**porA (Major outer membrane protein), Campylobacter jejuni**

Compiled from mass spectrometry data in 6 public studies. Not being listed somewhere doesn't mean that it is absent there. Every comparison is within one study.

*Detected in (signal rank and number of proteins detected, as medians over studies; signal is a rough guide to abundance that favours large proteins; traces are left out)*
- cultured cells; no. 5 of 1000 (4 studies, 1 to 120)
- cultured cells (Campylobacter jejuni with Lactococcus lactis); no. 36 of 170 (1 study)

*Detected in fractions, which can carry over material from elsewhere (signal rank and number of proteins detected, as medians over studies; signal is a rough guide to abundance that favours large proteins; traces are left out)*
- cultured cells, periplasm; no. 12 of 330 (1 study)